Subcellular neighborhood assignments of proteins in human NCI-H727 lung carcinoid cells (1 to 161 of 2907)

Untreated NCI-H727 cells, a lung cancer line of neuroendocrine lineage, were fractionated with the SubCellBarCode workflow, and the fractions were compared using isobaric-tag mass spectrometry. Each protein was assigned to a broad cellular neighborhood from its distribution across the fractions relative to known markers.

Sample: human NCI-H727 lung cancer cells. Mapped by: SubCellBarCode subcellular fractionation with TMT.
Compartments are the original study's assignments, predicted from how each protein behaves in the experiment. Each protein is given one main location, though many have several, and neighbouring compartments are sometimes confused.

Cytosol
{"Gene": "AAGAB", "Accession": "Q6PD74", "Protein": "Alpha- and gamma-adaptin-binding protein p34", "Note": ""}
{"Gene": "AAK1", "Accession": "Q2M2I8", "Protein": "AP2-associated protein kinase 1", "Note": "annotated in UniProt as cell membrane and membrane"}
{"Gene": "ABHD4", "Accession": "Q8TB40", "Protein": "(Lyso)-N-acylphosphatidylethanolamine lipase", "Note": ""}
{"Gene": "ABI2", "Accession": "Q9NYB9", "Protein": "Abl interactor 2", "Note": ""}
{"Gene": "ACACA", "Accession": "Q13085", "Protein": "Acetyl-CoA carboxylase 1", "Note": ""}
{"Gene": "ACTR10", "Accession": "Q9NZ32", "Protein": "Actin-related protein 10", "Note": ""}
{"Gene": "ACTR1A", "Accession": "P61163", "Protein": "Alpha-centractin", "Note": ""}
{"Gene": "ACTR1B", "Accession": "P42025", "Protein": "Beta-centractin", "Note": ""}
{"Gene": "ADA2", "Accession": "Q9NZK5", "Protein": "Adenosine deaminase 2", "Note": "annotated in UniProt as secreted"}
{"Gene": "ADAT3", "Accession": "Q96EY9", "Protein": "Probable inactive tRNA-specific adenosine deaminase-like protein 3", "Note": ""}
{"Gene": "ADRM1", "Accession": "Q16186", "Protein": "Proteasomal ubiquitin receptor ADRM1", "Note": ""}
{"Gene": "AGL", "Accession": "P35573", "Protein": "Glycogen debranching enzyme", "Note": ""}
{"Gene": "AIMP1", "Accession": "Q12904", "Protein": "Aminoacyl tRNA synthase complex-interacting multifunctional protein 1", "Note": ""}
{"Gene": "AIMP2", "Accession": "Q13155", "Protein": "Aminoacyl tRNA synthase complex-interacting multifunctional protein 2", "Note": ""}
{"Gene": "AK5", "Accession": "Q9Y6K8", "Protein": "Adenylate kinase isoenzyme 5", "Note": ""}
{"Gene": "ALS2", "Accession": "Q96Q42", "Protein": "Alsin", "Note": ""}
{"Gene": "AMH", "Accession": "P03971", "Protein": "Muellerian-inhibiting factor", "Note": "annotated in UniProt as secreted"}
{"Gene": "AMN1", "Accession": "Q8IY45", "Protein": "Protein AMN1 homolog", "Note": ""}
{"Gene": "ANKRD13A", "Accession": "Q8IZ07", "Protein": "Ankyrin repeat domain-containing protein 13A", "Note": "annotated in UniProt as cell membrane and late endosome"}
{"Gene": "ANKRD44", "Accession": "Q8N8A2", "Protein": "Serine/threonine-protein phosphatase 6 regulatory ankyrin repeat subunit B", "Note": ""}
{"Gene": "AP4B1", "Accession": "Q9Y6B7", "Protein": "AP-4 complex subunit beta-1", "Note": "annotated in UniProt as Golgi"}
{"Gene": "AP4E1", "Accession": "Q9UPM8", "Protein": "AP-4 complex subunit epsilon-1", "Note": "annotated in UniProt as Golgi"}
{"Gene": "AP4M1", "Accession": "O00189", "Protein": "AP-4 complex subunit mu-1", "Note": "annotated in UniProt as Golgi and early endosome"}
{"Gene": "AP4S1", "Accession": "Q9Y587", "Protein": "AP-4 complex subunit sigma-1", "Note": "annotated in UniProt as Golgi"}
{"Gene": "AP5B1", "Accession": "Q2VPB7", "Protein": "AP-5 complex subunit beta-1", "Note": ""}
{"Gene": "ARAF", "Accession": "P10398", "Protein": "Serine/threonine-protein kinase A-Raf", "Note": ""}
{"Gene": "ARFGAP1", "Accession": "Q8N6T3", "Protein": "ADP-ribosylation factor GTPase-activating protein 1", "Note": ""}
{"Gene": "ARFGAP3", "Accession": "Q9NP61", "Protein": "ADP-ribosylation factor GTPase-activating protein 3", "Note": ""}
{"Gene": "ARFGEF2", "Accession": "Q9Y6D5", "Protein": "Brefeldin A-inhibited guanine nucleotide-exchange protein 2", "Note": ""}
{"Gene": "ARFIP1", "Accession": "P53367", "Protein": "Arfaptin-1", "Note": "annotated in UniProt as Golgi"}
{"Gene": "ARHGAP1", "Accession": "Q07960", "Protein": "Rho GTPase-activating protein 1", "Note": ""}
{"Gene": "ARHGAP18", "Accession": "Q8N392", "Protein": "Rho GTPase-activating protein 18", "Note": ""}
{"Gene": "ARHGAP32", "Accession": "A7KAX9", "Protein": "Rho GTPase-activating protein 32", "Note": ""}
{"Gene": "ARHGAP6", "Accession": "O43182", "Protein": "Rho GTPase-activating protein 6", "Note": ""}
{"Gene": "ARHGEF1", "Accession": "Q92888", "Protein": "Rho guanine nucleotide exchange factor 1", "Note": ""}
{"Gene": "ARHGEF10", "Accession": "O15013", "Protein": "Rho guanine nucleotide exchange factor 10", "Note": ""}
{"Gene": "ARHGEF10L", "Accession": "Q9HCE6", "Protein": "Rho guanine nucleotide exchange factor 10-like protein", "Note": ""}
{"Gene": "ARHGEF16", "Accession": "Q5VV41", "Protein": "Rho guanine nucleotide exchange factor 16", "Note": ""}
{"Gene": "ARMCX2", "Accession": "Q7L311", "Protein": "Armadillo repeat-containing X-linked protein 2", "Note": "annotated in UniProt as mitochondrion"}
{"Gene": "ARMCX5", "Accession": "Q6P1M9", "Protein": "Armadillo repeat-containing X-linked protein 5", "Note": ""}
{"Gene": "ARPC4", "Accession": "P59998", "Protein": "Actin-related protein 2/3 complex subunit 4", "Note": ""}
{"Gene": "ATAT1", "Accession": "Q5SQI0", "Protein": "Alpha-tubulin N-acetyltransferase 1", "Note": ""}
{"Gene": "ATG16L1", "Accession": "Q676U5", "Protein": "Autophagy-related protein 16-1", "Note": ""}
{"Gene": "ATG2B", "Accession": "Q96BY7", "Protein": "Autophagy-related protein 2 homolog B", "Note": "annotated in UniProt as preautophagosomal structure membrane and lipid droplet"}
{"Gene": "ATG4A", "Accession": "Q8WYN0", "Protein": "Cysteine protease ATG4A", "Note": ""}
{"Gene": "ATG4B", "Accession": "Q9Y4P1", "Protein": "Cysteine protease ATG4B", "Note": ""}
{"Gene": "ATG5", "Accession": "Q9H1Y0", "Protein": "Autophagy protein 5", "Note": ""}
{"Gene": "ATP6V1D", "Accession": "Q9Y5K8", "Protein": "V-type proton ATPase subunit D", "Note": ""}
{"Gene": "ATP6V1H", "Accession": "Q9UI12", "Protein": "V-type proton ATPase subunit H", "Note": ""}
{"Gene": "AVL9", "Accession": "Q8NBF6", "Protein": "Late secretory pathway protein AVL9 homolog", "Note": "annotated in UniProt as recycling endosome and membrane"}
{"Gene": "BBS2", "Accession": "Q9BXC9", "Protein": "BBSome complex member BBS2", "Note": ""}
{"Gene": "BBS7", "Accession": "Q8IWZ6", "Protein": "BBSome complex member BBS7", "Note": ""}
{"Gene": "BCAR1", "Accession": "P56945", "Protein": "Breast cancer anti-estrogen resistance protein 1", "Note": ""}
{"Gene": "BCAS4", "Accession": "Q8TDM0", "Protein": "Breast carcinoma-amplified sequence 4", "Note": ""}
{"Gene": "BID", "Accession": "P55957", "Protein": "BH3-interacting domain death agonist", "Note": ""}
{"Gene": "BIRC6", "Accession": "Q9NR09", "Protein": "Dual E2 ubiquitin-conjugating enzyme/E3 ubiquitin-protein ligase BIRC6", "Note": ""}
{"Gene": "BRK1", "Accession": "Q8WUW1", "Protein": "Protein BRICK1", "Note": ""}
{"Gene": "BTBD10", "Accession": "Q9BSF8", "Protein": "BTB/POZ domain-containing protein 10", "Note": ""}
{"Gene": "BTBD2", "Accession": "Q9BX70", "Protein": "BTB/POZ domain-containing protein 2", "Note": ""}
{"Gene": "BUB1B", "Accession": "O60566", "Protein": "Mitotic checkpoint serine/threonine-protein kinase BUB1 beta", "Note": ""}
{"Gene": "C2CD5", "Accession": "Q86YS7", "Protein": "C2 domain-containing protein 5", "Note": ""}
{"Gene": "C6orf106", "Accession": "L8EB61", "Protein": "Alternative protein C6orf106", "Note": ""}
{"Gene": "C8orf76", "Accession": "Q96K31", "Protein": "Uncharacterized protein C8orf76", "Note": ""}
{"Gene": "CAD", "Accession": "P27708", "Protein": "Multifunctional protein CAD", "Note": ""}
{"Gene": "CAMK2D", "Accession": "Q13557", "Protein": "Calcium/calmodulin-dependent protein kinase type II subunit delta", "Note": "annotated in UniProt as cell membrane and sarcolemma"}
{"Gene": "CAMKK2", "Accession": "Q96RR4", "Protein": "Calcium/calmodulin-dependent protein kinase kinase 2", "Note": ""}
{"Gene": "CAMSAP2", "Accession": "Q08AD1", "Protein": "Calmodulin-regulated spectrin-associated protein 2", "Note": ""}
{"Gene": "CAND1", "Accession": "Q86VP6", "Protein": "Cullin-associated NEDD8-dissociated protein 1", "Note": ""}
{"Gene": "CAND2", "Accession": "O75155", "Protein": "Cullin-associated NEDD8-dissociated protein 2", "Note": "annotated in UniProt as nucleus"}
{"Gene": "CARD10", "Accession": "Q9BWT7", "Protein": "Caspase recruitment domain-containing protein 10", "Note": ""}
{"Gene": "CCDC22", "Accession": "O60826", "Protein": "Coiled-coil domain-containing protein 22", "Note": ""}
{"Gene": "CCDC43", "Accession": "Q96MW1", "Protein": "Coiled-coil domain-containing protein 43", "Note": ""}
{"Gene": "CCDC85C", "Accession": "A6NKD9", "Protein": "Coiled-coil domain-containing protein 85C", "Note": "annotated in UniProt as cell junction and tight junction"}
{"Gene": "CCDC9", "Accession": "Q9Y3X0", "Protein": "Coiled-coil domain-containing protein 9", "Note": ""}
{"Gene": "CCSER2", "Accession": "Q9H7U1", "Protein": "Serine-rich coiled-coil domain-containing protein 2", "Note": ""}
{"Gene": "CCT2", "Accession": "P78371", "Protein": "T-complex protein 1 subunit beta", "Note": ""}
{"Gene": "CCT3", "Accession": "P49368", "Protein": "T-complex protein 1 subunit gamma", "Note": ""}
{"Gene": "CCT4", "Accession": "P50991", "Protein": "T-complex protein 1 subunit delta", "Note": ""}
{"Gene": "CCT5", "Accession": "P48643", "Protein": "T-complex protein 1 subunit epsilon", "Note": ""}
{"Gene": "CCT6A", "Accession": "P40227", "Protein": "T-complex protein 1 subunit zeta", "Note": ""}
{"Gene": "CCT6B", "Accession": "Q92526", "Protein": "T-complex protein 1 subunit zeta-2", "Note": ""}
{"Gene": "CCT7", "Accession": "Q99832", "Protein": "T-complex protein 1 subunit eta", "Note": ""}
{"Gene": "CCT8", "Accession": "P50990", "Protein": "T-complex protein 1 subunit theta", "Note": ""}
{"Gene": "CDC42BPB", "Accession": "Q9Y5S2", "Protein": "Serine/threonine-protein kinase MRCK beta", "Note": ""}
{"Gene": "CDC42EP3", "Accession": "Q9UKI2", "Protein": "Cdc42 effector protein 3", "Note": ""}
{"Gene": "CEP78", "Accession": "Q5JTW2", "Protein": "Centrosomal protein of 78 kDa", "Note": ""}
{"Gene": "CEP85", "Accession": "Q6P2H3", "Protein": "Centrosomal protein of 85 kDa", "Note": ""}
{"Gene": "CERKL", "Accession": "Q49MI3", "Protein": "Ceramide kinase-like protein", "Note": ""}
{"Gene": "CFLAR", "Accession": "O15519", "Protein": "CASP8 and FADD-like apoptosis regulator", "Note": ""}
{"Gene": "CNN2", "Accession": "Q99439", "Protein": "Calponin-2", "Note": ""}
{"Gene": "COMMD7", "Accession": "Q86VX2", "Protein": "COMM domain-containing protein 7", "Note": ""}
{"Gene": "COMMD8", "Accession": "Q9NX08", "Protein": "COMM domain-containing protein 8", "Note": ""}
{"Gene": "COMT", "Accession": "P21964", "Protein": "Catechol O-methyltransferase", "Note": ""}
{"Gene": "COPB1", "Accession": "P53618", "Protein": "Coatomer subunit beta", "Note": ""}
{"Gene": "CPPED1", "Accession": "Q9BRF8", "Protein": "Serine/threonine-protein phosphatase CPPED1", "Note": ""}
{"Gene": "CRTC1", "Accession": "Q6UUV9", "Protein": "CREB-regulated transcription coactivator 1", "Note": ""}
{"Gene": "CRYM", "Accession": "Q14894", "Protein": "Ketimine reductase mu-crystallin", "Note": ""}
{"Gene": "CSK", "Accession": "P41240", "Protein": "Tyrosine-protein kinase CSK", "Note": ""}
{"Gene": "CUL3", "Accession": "Q13618", "Protein": "Cullin-3", "Note": ""}
{"Gene": "DARS", "Accession": "Q53T60", "Protein": "Aspartate--tRNA ligase, cytoplasmic", "Note": ""}
{"Gene": "DBI", "Accession": "P07108", "Protein": "Acyl-CoA-binding protein", "Note": "annotated in UniProt as endoplasmic reticulum and Golgi"}
{"Gene": "DCDC2", "Accession": "Q9UHG0", "Protein": "Doublecortin domain-containing protein 2", "Note": ""}
{"Gene": "DCTN1", "Accession": "Q14203", "Protein": "Dynactin subunit 1", "Note": ""}
{"Gene": "DCTN2", "Accession": "Q13561", "Protein": "Dynactin subunit 2", "Note": ""}
{"Gene": "DCTN3", "Accession": "O75935", "Protein": "Dynactin subunit 3", "Note": ""}
{"Gene": "DCTN4", "Accession": "Q9UJW0", "Protein": "Dynactin subunit 4", "Note": ""}
{"Gene": "DDHD1", "Accession": "Q8NEL9", "Protein": "Phospholipase DDHD1", "Note": ""}
{"Gene": "DDHD2", "Accession": "O94830", "Protein": "Triacylglycerol hydrolase DDHD2", "Note": ""}
{"Gene": "DENND1B", "Accession": "Q6P3S1", "Protein": "DENN domain-containing protein 1B", "Note": ""}
{"Gene": "DENND3", "Accession": "A2RUS2", "Protein": "DENN domain-containing protein 3", "Note": ""}
{"Gene": "DENND4A", "Accession": "Q7Z401", "Protein": "C-myc promoter-binding protein", "Note": "annotated in UniProt as nucleus"}
{"Gene": "DENND4C", "Accession": "Q5VZ89", "Protein": "DENN domain-containing protein 4C", "Note": ""}
{"Gene": "DENND5A", "Accession": "Q6IQ26", "Protein": "DENN domain-containing protein 5A", "Note": "annotated in UniProt as Golgi"}
{"Gene": "DENR", "Accession": "O43583", "Protein": "Density-regulated protein", "Note": ""}
{"Gene": "DIP2B", "Accession": "Q9P265", "Protein": "Disco-interacting protein 2 homolog B", "Note": "annotated in UniProt as cell projection and dendrite"}
{"Gene": "DMXL1", "Accession": "Q9Y485", "Protein": "DmX-like protein 1", "Note": ""}
{"Gene": "DMXL2", "Accession": "Q8TDJ6", "Protein": "DmX-like protein 2", "Note": ""}
{"Gene": "DNAAF5", "Accession": "Q86Y56", "Protein": "Dynein axonemal assembly factor 5", "Note": ""}
{"Gene": "DNAJA4", "Accession": "Q8WW22", "Protein": "DnaJ homolog subfamily A member 4", "Note": "annotated in UniProt as membrane"}
{"Gene": "DNM1L", "Accession": "O00429", "Protein": "Dynamin-1-like protein", "Note": ""}
{"Gene": "DOCK5", "Accession": "Q9H7D0", "Protein": "Dedicator of cytokinesis protein 5", "Note": ""}
{"Gene": "DOPEY1", "Accession": "B2RWN9", "Protein": "DOPEY1 protein", "Note": ""}
{"Gene": "DTWD1", "Accession": "Q8N5C7", "Protein": "tRNA-uridine aminocarboxypropyltransferase 1", "Note": "annotated in UniProt as nucleus"}
{"Gene": "DUSP23", "Accession": "Q9BVJ7", "Protein": "Dual specificity protein phosphatase 23", "Note": ""}
{"Gene": "DYNC1H1", "Accession": "Q14204", "Protein": "Cytoplasmic dynein 1 heavy chain 1", "Note": ""}
{"Gene": "DYNC1LI1", "Accession": "Q9Y6G9", "Protein": "Cytoplasmic dynein 1 light intermediate chain 1", "Note": ""}
{"Gene": "DYNC1LI2", "Accession": "O43237", "Protein": "Cytoplasmic dynein 1 light intermediate chain 2", "Note": ""}
{"Gene": "DYNC2LI1", "Accession": "Q8TCX1", "Protein": "Cytoplasmic dynein 2 light intermediate chain 1", "Note": ""}
{"Gene": "DYNLT3", "Accession": "P51808", "Protein": "Dynein light chain Tctex-type 3", "Note": ""}
{"Gene": "EEF1E1", "Accession": "O43324", "Protein": "Eukaryotic translation elongation factor 1 epsilon-1", "Note": ""}
{"Gene": "EHBP1L1", "Accession": "Q8N3D4", "Protein": "EH domain-binding protein 1-like protein 1", "Note": "annotated in UniProt as endosome"}
{"Gene": "EIF2AK4", "Accession": "Q9P2K8", "Protein": "eIF-2-alpha kinase GCN2", "Note": ""}
{"Gene": "EIF2B2", "Accession": "P49770", "Protein": "Translation initiation factor eIF2B subunit beta", "Note": ""}
{"Gene": "EIF2B3", "Accession": "Q9NR50", "Protein": "Translation initiation factor eIF2B subunit gamma", "Note": ""}
{"Gene": "EIF2B4", "Accession": "Q9UI10", "Protein": "Translation initiation factor eIF2B subunit delta", "Note": ""}
{"Gene": "EIF2B5", "Accession": "Q13144", "Protein": "Translation initiation factor eIF2B subunit epsilon", "Note": ""}
{"Gene": "ENDOV", "Accession": "Q8N8Q3", "Protein": "Endonuclease V", "Note": ""}
{"Gene": "EPRS", "Accession": "Q3KQZ8", "Protein": "glutamate--tRNA ligase", "Note": ""}
{"Gene": "EPS15", "Accession": "P42566", "Protein": "Epidermal growth factor receptor substrate 15", "Note": ""}
{"Gene": "EPS8L1", "Accession": "Q8TE68", "Protein": "Epidermal growth factor receptor kinase substrate 8-like protein 1", "Note": ""}
{"Gene": "EPS8L2", "Accession": "Q9H6S3", "Protein": "Epidermal growth factor receptor kinase substrate 8-like protein 2", "Note": ""}
{"Gene": "ETNK1", "Accession": "Q9HBU6", "Protein": "Ethanolamine kinase 1", "Note": ""}
{"Gene": "FAM114A1", "Accession": "Q8IWE2", "Protein": "Protein NOXP20", "Note": ""}
{"Gene": "FAM114A2", "Accession": "Q9NRY5", "Protein": "Protein FAM114A2", "Note": ""}
{"Gene": "FAM98C", "Accession": "Q17RN3", "Protein": "Protein FAM98C", "Note": ""}
{"Gene": "FANCA", "Accession": "O15360", "Protein": "Fanconi anemia group A protein", "Note": ""}
{"Gene": "FANCG", "Accession": "O15287", "Protein": "Fanconi anemia group G protein", "Note": ""}
{"Gene": "FBXW8", "Accession": "Q8N3Y1", "Protein": "F-box/WD repeat-containing protein 8", "Note": ""}
{"Gene": "FERMT1", "Accession": "Q9BQL6", "Protein": "Fermitin family homolog 1", "Note": ""}
{"Gene": "FERMT2", "Accession": "Q96AC1", "Protein": "Fermitin family homolog 2", "Note": ""}
{"Gene": "FGD4", "Accession": "Q96M96", "Protein": "FYVE, RhoGEF and PH domain-containing protein 4", "Note": ""}
{"Gene": "FOCAD", "Accession": "Q5VW36", "Protein": "Focadhesin", "Note": ""}
{"Gene": "FRY", "Accession": "Q5TBA9", "Protein": "Protein furry homolog", "Note": ""}
{"Gene": "FRYL", "Accession": "O94915", "Protein": "Protein furry homolog-like", "Note": ""}
{"Gene": "GAREM1", "Accession": "Q9H706", "Protein": "GRB2-associated and regulator of MAPK protein 1", "Note": ""}
{"Gene": "GCFC2", "Accession": "P16383", "Protein": "Intron Large complex component GCFC2", "Note": "annotated in UniProt as nucleus and nucleoplasm"}
{"Gene": "GCLC", "Accession": "P48506", "Protein": "Glutamate--cysteine ligase catalytic subunit", "Note": ""}
{"Gene": "GDI2", "Accession": "P50395", "Protein": "Rab GDP dissociation inhibitor beta", "Note": ""}
{"Gene": "GET4", "Accession": "Q7L5D6", "Protein": "Golgi to ER traffic protein 4 homolog", "Note": ""}
{"Gene": "GFOD2", "Accession": "Q3B7J2", "Protein": "Glucose-fructose oxidoreductase domain-containing protein 2", "Note": "annotated in UniProt as secreted and extracellular space"}
{"Gene": "GGA3", "Accession": "Q9NZ52", "Protein": "ADP-ribosylation factor-binding protein GGA3", "Note": "annotated in UniProt as Golgi and endosome membrane"}

Mitochondrial outer-membrane signaling and dynamics proteins, including MAVS, FIS1 and NLRX1, are assigned to mitochondria together with cytochrome c oxidase and carrier proteins. Some calls may look unexpected, so individual assignments should be checked against other evidence.